Tspan5, Tetraspanin-5, Mus musculus [P62080]

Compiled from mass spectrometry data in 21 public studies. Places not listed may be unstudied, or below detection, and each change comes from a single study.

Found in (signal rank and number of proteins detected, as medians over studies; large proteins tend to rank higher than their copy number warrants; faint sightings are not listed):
* kidney glomerulus	rank 830 of 8800 (1 study)
* podocytes	rank 750 of 3500 (1 study)
* glomerulus	rank 2700 of 7400 (2 studies, 2400 to 2900)
* brain endothelial cells	rank 2600 of 5500 (3 studies, 2000 to 3900)
* cortical neurons	rank 3000 of 6900 (1 study)
* glomeruli	rank 3700 of 9700 (1 study)
* striatum	rank 3500 of 6500 (3 studies, 3400 to 6100)
* hippocampus	rank 3900 of 6700 (2 studies, 3000 to 4700)
* cortex	rank 4200 of 6700 (1 study)
* cerebral cortex	rank 4700 of 7100 (2 studies, 4600 to 4700)
* primary neurons	rank 5700 of 9200 (1 study)

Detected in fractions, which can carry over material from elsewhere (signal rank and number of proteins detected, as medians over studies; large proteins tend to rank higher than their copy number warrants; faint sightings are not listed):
* brain endothelial cells, extracellular vesicles	rank 720 of 4900 (1 study)
* brain microvessels, microvascular fragments	rank 990 of 9100 (1 study)

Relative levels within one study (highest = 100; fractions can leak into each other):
* podocytes 100, mesangial cells 3, glomerular endothelial cells 2
* fractions of 4T1 cells: small extracellular vesicles 100, motile vesicles 7, large extracellular vesicles 1, blebbisomes 1

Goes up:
* MARCH1 overexpression vs control vector — cell-surface proteins captured from mouse M1 myeloid leukemia cells — 1.7x (n=5)

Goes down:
* podocyte-specific Thsd7a knockout vs wild type — isolated glomeruli of mice — 22x (n=6)
* Coxiella burnetii infection vs uninfected — extracellular vesicles from J774 mouse macrophage cultures — 2.4x
* podocyte-specific Thsd7a knockout vs wild type, both injected with control IgG — isolated glomeruli of mice — 16x (n=8)

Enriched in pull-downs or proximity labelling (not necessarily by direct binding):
* LysoTag lysosome IP vs mock IP, VPS35 D620N — anti-HA pull-downs from immortalized mouse embryonic fibroblasts — 9.9x (n=6)

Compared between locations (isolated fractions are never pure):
* MoVes vs small EVs — extracellular vesicles from mouse 4T1 breast cancer cells — 12x lower (n=3)
* isolated brain endothelial cells vs full brain tissue — Mus musculus — 11x higher (n=4)
* podocytes vs endothelial cells — Mus musculus — 55x higher (n=5)
* exosomes vs parental cell lysate — Mus musculus T-cell blasts — quantified only in CD4 exosomes (n=3)
* exosomes vs parental cell lysate — Mus musculus T-cell blasts — quantified only in CD8 exosomes (n=3)